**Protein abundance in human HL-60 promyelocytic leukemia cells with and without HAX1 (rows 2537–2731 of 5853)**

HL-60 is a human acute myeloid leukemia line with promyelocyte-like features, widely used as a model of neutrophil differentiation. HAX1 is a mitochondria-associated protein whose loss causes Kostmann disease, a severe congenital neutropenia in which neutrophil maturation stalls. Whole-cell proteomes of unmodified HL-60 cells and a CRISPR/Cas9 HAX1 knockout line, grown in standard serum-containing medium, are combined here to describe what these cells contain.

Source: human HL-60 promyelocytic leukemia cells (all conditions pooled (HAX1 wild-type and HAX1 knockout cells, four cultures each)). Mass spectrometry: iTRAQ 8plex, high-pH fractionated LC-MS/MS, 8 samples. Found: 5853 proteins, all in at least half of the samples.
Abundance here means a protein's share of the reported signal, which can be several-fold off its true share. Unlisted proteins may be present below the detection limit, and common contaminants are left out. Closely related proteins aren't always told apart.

| rank | gene | accession | name | amount (ppm) |
| --- | --- | --- | --- | --- |
| 2537 | ABR | Q12979 | Active breakpoint cluster region-related protein | 100 |
| 2538 | YARS2 | Q9Y2Z4 | Tyrosine--tRNA ligase, mitochondrial | 100 |
| 2539 | DHFR | P00374 | Dihydrofolate reductase | 100 |
| 2540 | RXRA | P19793 | Retinoic acid receptor RXR-alpha | 100 |
| 2541 | DYNLRB1 | Q9NP97 | Dynein light chain roadblock-type 1 | 100 |
| 2542 | HAUS5 | O94927 | HAUS augmin-like complex subunit 5 | 100 |
| 2543 | ZC3H11A | O75152 | Zinc finger CCCH domain-containing protein 11A | 100 |
| 2544 | NRAS | P01111 | GTPase NRas | 100 |
| 2545 | SH3GL1 | Q99961 | Endophilin-A2 | 100 |
| 2546 | TRAPPC4 | Q9Y296 | Trafficking protein particle complex subunit 4 | 100 |
| 2547 | ECD | O95905 | Protein ecdysoneless homolog | 100 |
| 2548 | MAN2C1 | Q9NTJ4 | Alpha-mannosidase 2C1 | 100 |
| 2549 | NT5DC3 | Q86UY8 | 5'-nucleotidase domain-containing protein 3 | 100 |
| 2550 | PDCD6 | O75340 | Programmed cell death protein 6 | 100 |
| 2551 | RNF169 | Q8NCN4 | E3 ubiquitin-protein ligase RNF169 | 100 |
| 2552 | NDUFB5 | O43674 | NADH dehydrogenase [ubiquinone] 1 beta subcomplex subunit 5, mitochondrial | 100 |
| 2553 | PICALM | Q13492 | Phosphatidylinositol-binding clathrin assembly protein | 100 |
| 2554 | MAP3K4 | Q9Y6R4 | Mitogen-activated protein kinase kinase kinase 4 | 100 |
| 2555 | MED24 | O75448 | Mediator of RNA polymerase II transcription subunit 24 | 100 |
| 2556 | KDM5C | P41229 | Lysine-specific demethylase 5C | 100 |
| 2557 | LENG8 | Q96PV6 | Leukocyte receptor cluster member 8 | 100 |
| 2558 | UBE2Q1 | Q7Z7E8 | Ubiquitin-conjugating enzyme E2 Q1 | 100 |
| 2559 | SCAF4 | O95104 | SR-related and CTD-associated factor 4 | 100 |
| 2560 | MRPS25 | P82663 | Small ribosomal subunit protein mS25 | 100 |
| 2561 | CEP85 | Q6P2H3 | Centrosomal protein of 85 kDa | 100 |
| 2562 | PPIL2 | Q13356 | RING-type E3 ubiquitin-protein ligase PPIL2 | 100 |
| 2563 | SDF4 | Q9BRK5 | 45 kDa calcium-binding protein | 100 |
| 2564 | ZNG1A/ZNG1B/ZNG1E/… | Q9BRT8 | Zinc-regulated GTPase metalloprotein activator 1A | 100 |
| 2565 | NIBAN1 | Q9BZQ8 | Protein Niban 1 | 100 |
| 2566 | POLR2G | P62487 | DNA-directed RNA polymerase II subunit RPB7 | 100 |
| 2567 | KATNB1 | Q9BVA0 | Katanin p80 WD40 repeat-containing subunit B1 | 100 |
| 2568 | ASPM | Q8IZT6 | Abnormal spindle-like microcephaly-associated protein | 100 |
| 2569 | CMAS | Q8NFW8 | N-acylneuraminate cytidylyltransferase | 100 |
| 2570 | APRT | P07741 | Adenine phosphoribosyltransferase | 100 |
| 2571 | SPOUT1 | Q5T280 | 28S rRNA (uridine-N(3))-methyltransferase | 100 |
| 2572 | SMG9 | Q9H0W8 | Nonsense-mediated mRNA decay factor SMG9 | 100 |
| 2573 | PHF2 | O75151 | Lysine-specific demethylase PHF2 | 100 |
| 2574 | FPGS | Q05932 | Folylpolyglutamate synthase, mitochondrial | 100 |
| 2575 | WTAP | Q15007 | Pre-mRNA-splicing regulator WTAP | 100 |
| 2576 | ACBD3 | Q9H3P7 | Golgi resident protein GCP60 | 100 |
| 2577 | GATD3 | P0DPI2 | Glutamine amidotransferase-like class 1 domain-containing protein 3, mitochondrial | 100 |
| 2578 | ILVBL | A1L0T0 | 2-hydroxyacyl-CoA lyase 2 | 100 |
| 2579 | IMP4 | Q96G21 | U3 small nucleolar ribonucleoprotein protein IMP4 | 100 |
| 2580 | VPS25 | Q9BRG1 | Vacuolar protein-sorting-associated protein 25 | 100 |
| 2581 | SSU72 | Q9NP77 | RNA polymerase II subunit A C-terminal domain phosphatase SSU72 | 100 |
| 2582 | NDUFB10 | O96000 | NADH dehydrogenase [ubiquinone] 1 beta subcomplex subunit 10 | 100 |
| 2583 | FKBP2 | P26885 | Peptidyl-prolyl cis-trans isomerase FKBP2 | 100 |
| 2584 | WDR55 | Q9H6Y2 | WD repeat-containing protein 55 | 100 |
| 2585 | CIAO1 | O76071 | Probable cytosolic iron-sulfur protein assembly protein CIAO1 | 100 |
| 2586 | TRIM21 | P19474 | E3 ubiquitin-protein ligase TRIM21 | 100 |
| 2587 | UAP1 | Q16222 | UDP-N-acetylhexosamine pyrophosphorylase | 99 |
| 2588 | SCAMP3 | O14828 | Secretory carrier-associated membrane protein 3 | 99 |
| 2589 | LSS | P48449 | Lanosterol synthase | 99 |
| 2590 | FNTA | P49354 | Protein farnesyltransferase/geranylgeranyltransferase type-1 subunit alpha | 99 |
| 2591 | STAG1 | Q8WVM7 | Cohesin subunit SA-1 | 99 |
| 2592 | RNF213 | Q63HN8 | E3 ubiquitin-protein ligase RNF213 | 99 |
| 2593 | ZRANB2 | O95218 | Zinc finger Ran-binding domain-containing protein 2 | 99 |
| 2594 | CDC45 | O75419 | Cell division control protein 45 homolog | 99 |
| 2595 | RIOK2 | Q9BVS4 | Serine/threonine-protein kinase RIO2 | 99 |
| 2596 | GALNT1 | Q10472 | Polypeptide N-acetylgalactosaminyltransferase 1 | 99 |
| 2597 | CEP41 | Q9BYV8 | Centrosomal protein of 41 kDa | 99 |
| 2598 | MRPS35 | P82673 | Small ribosomal subunit protein mS35 | 99 |
| 2599 | ZMYND8 | Q9ULU4 | MYND-type zinc finger-containing chromatin reader ZMYND8 | 99 |
| 2600 | TMEM87A | Q8NBN3 | Transmembrane protein 87A | 99 |
| 2601 | MRPL12 | P52815 | Large ribosomal subunit protein bL12m | 99 |
| 2602 | MFAP1 | P55081 | Microfibrillar-associated protein 1 | 99 |
| 2603 | PPWD1 | Q96BP3 | Peptidylprolyl isomerase domain and WD repeat-containing protein 1 | 99 |
| 2604 | POLR2C | P19387 | DNA-directed RNA polymerase II subunit RPB3 | 99 |
| 2605 | SYF2 | O95926 | Pre-mRNA-splicing factor SYF2 | 99 |
| 2606 | PDCL3 | Q9H2J4 | Phosducin-like protein 3 | 99 |
| 2607 | SQSTM1 | Q13501 | Sequestosome-1 | 99 |
| 2608 | COG5 | Q9UP83 | Conserved oligomeric Golgi complex subunit 5 | 99 |
| 2609 | RSBN1 | Q5VWQ0 | Lysine-specific demethylase 9 | 98 |
| 2610 | PPP3CA | Q08209 | Protein phosphatase 3 catalytic subunit alpha | 98 |
| 2611 | CYB5R4 | Q7L1T6 | Cytochrome b5 reductase 4 | 98 |
| 2612 | DOK3 | Q7L591 | Docking protein 3 | 98 |
| 2613 | CNTRL | Q7Z7A1 | Centriolin | 98 |
| 2614 | CWC27 | Q6UX04 | Spliceosome-associated protein CWC27 homolog | 98 |
| 2615 | USP48 | Q86UV5 | Ubiquitin carboxyl-terminal hydrolase 48 | 98 |
| 2616 | LNPK | Q9C0E8 | Endoplasmic reticulum junction formation protein lunapark | 98 |
| 2617 | NCSTN | Q92542 | Nicastrin | 98 |
| 2618 | TMED9 | Q9BVK6 | Transmembrane emp24 domain-containing protein 9 | 98 |
| 2619 | TUT4 | Q5TAX3 | Terminal uridylyltransferase 4 | 98 |
| 2620 | HMBS | P08397 | Porphobilinogen deaminase | 98 |
| 2621 | ZC3H7A | Q8IWR0 | Zinc finger CCCH domain-containing protein 7A | 98 |
| 2622 | ORC4 | O43929 | Origin recognition complex subunit 4 | 98 |
| 2623 | PGM3 | O95394 | Phosphoacetylglucosamine mutase | 98 |
| 2624 | ZC3H4 | Q9UPT8 | Zinc finger CCCH domain-containing protein 4 | 98 |
| 2625 | ANKMY2 | Q8IV38 | Ankyrin repeat and MYND domain-containing protein 2 | 98 |
| 2626 | C2CD3 | Q4AC94 | C2 domain-containing protein 3 | 98 |
| 2627 | IFIT1 | P09914 | Antiviral innate immune response effector IFIT1 | 98 |
| 2628 | ZZEF1 | O43149 | Zinc finger ZZ-type and EF-hand domain-containing protein 1 | 98 |
| 2629 | AKAP9 | Q99996 | A-kinase anchor protein 9 | 98 |
| 2630 | MED1 | Q15648 | Mediator of RNA polymerase II transcription subunit 1 | 98 |
| 2631 | PITHD1 | Q9GZP4 | PITH domain-containing protein 1 | 98 |
| 2632 | REXO2 | Q9Y3B8 | Oligoribonuclease, mitochondrial | 98 |
| 2633 | ZFP91 | Q96JP5 | E3 ubiquitin-protein ligase ZFP91 | 97 |
| 2634 | PIP5K1A | Q99755 | Phosphatidylinositol 4-phosphate 5-kinase type-1 alpha | 97 |
| 2635 | EEF2K | O00418 | Eukaryotic elongation factor 2 kinase | 97 |
| 2636 | DIAPH2 | O60879 | Protein diaphanous homolog 2 | 97 |
| 2637 | ADAP1 | O75689 | Arf-GAP with dual PH domain-containing protein 1 | 97 |
| 2638 | HINT2 | Q9BX68 | Adenosine 5'-monophosphoramidase HINT2 | 97 |
| 2639 | UFM1 | P61960 | Ubiquitin-fold modifier 1 | 97 |
| 2640 | TARS2 | Q9BW92 | Threonine--tRNA ligase, mitochondrial | 97 |
| 2641 | ALG5 | Q9Y673 | Dolichyl-phosphate beta-glucosyltransferase | 97 |
| 2642 | TBC1D24 | Q9ULP9 | TBC1 domain family member 24 | 97 |
| 2643 | MLLT1 | Q03111 | Protein ENL | 97 |
| 2644 | ARMC1 | Q9NVT9 | Armadillo repeat-containing protein 1 | 97 |
| 2645 | TUBGCP4 | Q9UGJ1 | Gamma-tubulin complex component 4 | 97 |
| 2646 | LSM12 | Q3MHD2 | Protein LSM12 | 97 |
| 2647 | CDC20 | Q12834 | Cell division cycle protein 20 homolog | 96 |
| 2648 | NDUFA11 | Q86Y39 | NADH dehydrogenase [ubiquinone] 1 alpha subcomplex subunit 11 | 96 |
| 2649 | PRPF38A | Q8NAV1 | Pre-mRNA-splicing factor 38A | 96 |
| 2650 | MBD4 | O95243 | Methyl-CpG-binding domain protein 4 | 96 |
| 2651 | COMMD8 | Q9NX08 | COMM domain-containing protein 8 | 96 |
| 2652 | POU2F1/POU2F3 | P14859 | POU domain, class 2, transcription factor 1 | 96 |
| 2653 | METTL5 | Q9NRN9 | rRNA N(6)-adenosine-methyltransferase METTL5 | 96 |
| 2654 | LRSAM1 | Q6UWE0 | E3 ubiquitin-protein ligase LRSAM1 | 96 |
| 2655 | ARHGEF18 | Q6ZSZ5 | Rho guanine nucleotide exchange factor 18 | 96 |
| 2656 | TMED2 | Q15363 | Transmembrane emp24 domain-containing protein 2 | 96 |
| 2657 | MAP3K20 | Q9NYL2 | Mitogen-activated protein kinase kinase kinase 20 | 96 |
| 2658 | ARRB1 | P49407 | Beta-arrestin-1 | 96 |
| 2659 | POLR2D | O15514 | DNA-directed RNA polymerase II subunit RPB4 | 96 |
| 2660 | IDI1 | Q13907 | Isopentenyl-diphosphate Delta-isomerase 1 | 96 |
| 2661 | MCAT | Q8IVS2 | Malonyl-CoA-acyl carrier protein transacylase, mitochondrial | 96 |
| 2662 | PRPS1 | P60891 | Ribose-phosphate pyrophosphokinase 1 | 96 |
| 2663 | GNB2 | P62879 | Guanine nucleotide-binding protein G(I)/G(S)/G(T) subunit beta-2 | 96 |
| 2664 | PRPSAP2 | O60256 | Phosphoribosyl pyrophosphate synthase-associated protein 2 | 96 |
| 2665 | KAT7 | O95251 | Histone acetyltransferase KAT7 | 96 |
| 2666 | MRPS34 | P82930 | Small ribosomal subunit protein mS34 | 96 |
| 2667 | TUBB3 | Q13509 | Tubulin beta-3 chain | 96 |
| 2668 | INTS8 | Q75QN2 | Integrator complex subunit 8 | 95 |
| 2669 | PAIP1 | Q9H074 | Polyadenylate-binding protein-interacting protein 1 | 95 |
| 2670 | MT-ATP8 | P03928 | ATP synthase F(0) complex subunit 8 | 95 |
| 2671 | GPAA1 | O43292 | GPI-anchor transamidase component GPAA1 | 95 |
| 2672 | IMPA1 | P29218 | Inositol monophosphatase 1 | 95 |
| 2673 | GLA | P06280 | Alpha-galactosidase A | 95 |
| 2674 | KMT2D | O14686 | Histone-lysine N-methyltransferase 2D | 95 |
| 2675 | YES1 | P07947 | Tyrosine-protein kinase Yes | 95 |
| 2676 | PRC1 | O43663 | Protein regulator of cytokinesis 1 | 95 |
| 2677 | SYPL1 | Q16563 | Synaptophysin-like protein 1 | 95 |
| 2678 | CDC27 | P30260 | Cell division cycle protein 27 homolog | 95 |
| 2679 | ATL2 | Q8NHH9 | Atlastin-2 | 95 |
| 2680 | PCYT1A | P49585 | Choline-phosphate cytidylyltransferase A | 95 |
| 2681 | PHAX | Q9H814 | Phosphorylated adapter RNA export protein | 95 |
| 2682 | PRKACA | P17612 | cAMP-dependent protein kinase catalytic subunit alpha | 95 |
| 2683 | NADSYN1 | Q6IA69 | Glutamine-dependent NAD(+) synthetase | 95 |
| 2684 | ZNHIT6 | Q9NWK9 | Box C/D snoRNA protein 1 | 95 |
| 2685 | APOOL | Q6UXV4 | MICOS complex subunit MIC27 | 94 |
| 2686 | TOX4 | O94842 | TOX high mobility group box family member 4 | 94 |
| 2687 | SMC6 | Q96SB8 | Structural maintenance of chromosomes protein 6 | 94 |
| 2688 | TRAF2 | Q12933 | TNF receptor-associated factor 2 | 94 |
| 2689 | KIFBP | Q96EK5 | KIF-binding protein | 94 |
| 2690 | MMP14 | P50281 | Matrix metalloproteinase-14 | 94 |
| 2691 | BPNT2 | Q9NX62 | Golgi-resident adenosine 3',5'-bisphosphate 3'-phosphatase | 94 |
| 2692 | SCLY | Q96I15 | Selenocysteine lyase | 94 |
| 2693 | UBE2T | Q9NPD8 | Ubiquitin-conjugating enzyme E2 T | 94 |
| 2694 | SNRNP27 | Q8WVK2 | U4/U6.U5 small nuclear ribonucleoprotein 27 kDa protein | 94 |
| 2695 | DECR1 | Q16698 | 2,4-dienoyl-CoA reductase [(3E)-enoyl-CoA-producing], mitochondrial | 94 |
| 2696 | PPCS | Q9HAB8 | Phosphopantothenate--cysteine ligase | 94 |
| 2697 | SETMAR | Q53H47 | Histone-lysine N-methyltransferase SETMAR | 94 |
| 2698 | PFDN4 | Q9NQP4 | Prefoldin subunit 4 | 94 |
| 2699 | CNOT7 | Q9UIV1 | CCR4-NOT transcription complex subunit 7 | 94 |
| 2700 | EIF4A2 | Q14240 | Eukaryotic initiation factor 4A-II | 94 |
| 2701 | IDH3G | P51553 | Isocitrate dehydrogenase [NAD] subunit gamma, mitochondrial | 94 |
| 2702 | ANAPC4 | Q9UJX5 | Anaphase-promoting complex subunit 4 | 94 |
| 2703 | CNOT10 | Q9H9A5 | CCR4-NOT transcription complex subunit 10 | 94 |
| 2704 | USP3 | Q9Y6I4 | Ubiquitin carboxyl-terminal hydrolase 3 | 93 |
| 2705 | CENPE | Q02224 | Centromere-associated protein E | 93 |
| 2706 | HIRA | P54198 | Protein HIRA | 93 |
| 2707 | LSM14A | Q8ND56 | Protein LSM14 homolog A | 93 |
| 2708 | CCDC93 | Q567U6 | Coiled-coil domain-containing protein 93 | 93 |
| 2709 | DHRS7 | Q9Y394 | Dehydrogenase/reductase SDR family member 7 | 93 |
| 2710 | RSRC1 | Q96IZ7 | Serine/Arginine-related protein 53 | 93 |
| 2711 | SRRM1 | Q8IYB3 | Serine/arginine repetitive matrix protein 1 | 93 |
| 2712 | STXBP3 | O00186 | Syntaxin-binding protein 3 | 93 |
| 2713 | SLC1A4 | P43007 | Neutral amino acid transporter A | 93 |
| 2714 | MAP2K7 | O14733 | Dual specificity mitogen-activated protein kinase kinase 7 | 93 |
| 2715 | POLR1F | Q3B726 | DNA-directed RNA polymerase I subunit RPA43 | 93 |
| 2716 | MMTAG2 | Q9BU76 | Multiple myeloma tumor-associated protein 2 | 93 |
| 2717 | DYSF | O75923 | Dysferlin | 93 |
| 2718 | ATAD2 | Q6PL18 | ATPase family AAA domain-containing protein 2 | 93 |
| 2719 | PYCR1 | P32322 | Pyrroline-5-carboxylate reductase 1, mitochondrial | 93 |
| 2720 | NCAM1 | P13591 | Neural cell adhesion molecule 1 | 93 |
| 2721 | SNRPG/SNRPGP15 | P62308 | Small nuclear ribonucleoprotein G | 93 |
| 2722 | EIPR1 | Q53HC9 | EARP and GARP complex-interacting protein 1 | 93 |
| 2723 | PARG | Q86W56 | Poly(ADP-ribose) glycohydrolase | 93 |
| 2724 | YRDC | Q86U90 | Threonylcarbamoyl-AMP synthase | 93 |
| 2725 | MRPL19 | P49406 | Large ribosomal subunit protein bL19m | 93 |
| 2726 | BEND3 | Q5T5X7 | BEN domain-containing protein 3 | 93 |
| 2727 | KAT2A/KAT2B | Q92830 | Histone acetyltransferase KAT2A | 92 |
| 2728 | METTL2B/METTL2A | Q6P1Q9 | tRNA N(3)-cytidine methyltransferase METTL2B | 92 |
| 2729 | CDC123 | O75794 | Translation initiation factor eIF2 assembly protein | 92 |
| 2730 | RBPJ | Q06330 | Recombining binding protein suppressor of hairless | 92 |
| 2731 | MRPS12 | O15235 | Small ribosomal subunit protein uS12m | 92 |